== YAP1, AP-1-like transcription factor YAP1, Saccharomyces cerevisiae ==

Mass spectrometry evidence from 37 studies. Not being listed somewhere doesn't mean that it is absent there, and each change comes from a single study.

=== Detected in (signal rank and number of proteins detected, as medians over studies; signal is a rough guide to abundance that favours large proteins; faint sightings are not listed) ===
colonies | no. 930 of 2500 (1 study)
cultured cells | no. 1900 of 3900 (30 studies, middle half 1600 to 2300)
meiotic cells | no. 1800 of 2600 (1 study)

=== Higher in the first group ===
soluble fraction of Saccharomyces cerevisiae cultures; 37 °C for 30 min then recovery at 25 °C vs 25 °C: 2-fold (n=3)
soluble fraction of Saccharomyces cerevisiae cultures; 42 °C for 30 min then recovery at 25 °C vs 25 °C: 2.4-fold (n=3)
haploid Saccharomyces cerevisiae cells grown in SCD medium; antimycin A vs no antimycin A, 20 h glucose starvation: 1.8-fold (n=4)
haploid Saccharomyces cerevisiae cells grown in SCD medium; prior heat shock vs no heat shock, 1 h glucose starvation: 1.6-fold (n=4)
haploid Saccharomyces cerevisiae cells grown in SCD medium; prior heat shock vs no heat shock, 1 h glucose starvation with antimycin A: 1.6-fold (n=4)

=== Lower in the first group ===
wild-type Saccharomyces cerevisiae cells grown in SCD medium; rpn4 deletion vs wild type, both untreated: 2.8-fold (n=4)
soluble fraction of Saccharomyces cerevisiae cultures; 46 °C for 30 min vs 25 °C: 2.4-fold (n=3)
chromatin fraction of alpha-factor G1-arrested Saccharomyces cerevisiae cells; Zeocin vs untreated, in wild-type cells: 1.6-fold (n=3)
Saccharomyces cerevisiae W303-derived yeast cells; atg13 pho81 double deletion vs wild type, both under nitrogen starvation: quantified only in WT N-starved (n=3)

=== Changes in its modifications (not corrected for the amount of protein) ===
S204 phosphorylation (P19880): Saccharomyces cerevisiae cells grown in SD medium; 8 days of starvation vs exponential growth, both untreated: 2.2-fold higher (n=3)
S372 phosphorylation (P19880): Saccharomyces cerevisiae cells grown in synthetic dextrose complete medium; rapamycin for 1 h vs untreated, in npr1 deletion cells: 1.8-fold lower (n=3)
S372 phosphorylation (P19880): Saccharomyces cerevisiae wild-type cells grown in synthetic dextrose complete medium; nitrogen starvation vs exponential growth, wild type: 2.5-fold lower (n=6)
S528 phosphorylation (P19880): Saccharomyces cerevisiae BY4741 cells; starvation vs exponential growth: 5.2-fold lower (n=2)
S533 phosphorylation (P19880): Saccharomyces cerevisiae cells grown in SD medium; heat shock vs exponential growth, both untreated: 3-fold higher (n=3)
S533 phosphorylation (P19880): Saccharomyces cerevisiae BY4741 cells; starvation vs exponential growth: 2.1-fold lower (n=2)
S590 phosphorylation (P19880): Saccharomyces cerevisiae cells grown in SD medium; 8 days of starvation vs exponential growth, both untreated: quantified only in day 8 untreated (n=3)
S9 phosphorylation (P19880): Saccharomyces cerevisiae BY4741 cells; starvation vs exponential growth: 1.8-fold higher (n=2)
T165 phosphorylation (P19880): Saccharomyces cerevisiae cells grown in synthetic dextrose complete medium; rapamycin for 1 h vs untreated, in npr1 deletion cells: 2.2-fold higher (n=3)
T165 phosphorylation (P19880): Saccharomyces cerevisiae cells grown in SD medium; 8 days of starvation vs exponential growth, both untreated: 16-fold higher (n=3)
T165 phosphorylation (P19880): Saccharomyces cerevisiae cells grown in SD medium; heat shock vs exponential growth, both untreated: 2.7-fold higher (n=3)
T165 phosphorylation (P19880): Saccharomyces cerevisiae wild-type cells grown in synthetic dextrose complete medium; nitrogen starvation vs exponential growth, wild type: 1.7-fold higher (n=6)